# Neurospora crassa Porphobilinogen deaminase (pda-1)

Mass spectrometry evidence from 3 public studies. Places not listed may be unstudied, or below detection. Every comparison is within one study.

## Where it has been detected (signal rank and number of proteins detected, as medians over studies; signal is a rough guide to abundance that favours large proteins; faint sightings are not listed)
• mycelium | #850 of 3600 (1 study)
• cultured cells | #870 of 3200 (2 studies, 790 to 940)
• conidia | #1100 of 3600 (1 study)